## Gallus gallus eukaryotic translation initiation factor 3 subunit C-like, partial (XP_040512775.2)

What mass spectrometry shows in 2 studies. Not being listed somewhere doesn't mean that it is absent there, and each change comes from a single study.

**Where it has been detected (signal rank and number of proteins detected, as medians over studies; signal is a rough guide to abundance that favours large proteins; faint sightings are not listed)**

egg tooth  no. 340 of 1400 (1 study)
DF-1 cells  no. 500 of 2800 (1 study)
DF-1 cells (Gallus gallus with Infectious bursal disease virus)  no. 550 of 2900 (1 study)
upper beak epithelium  no. 450 of 1500 (1 study)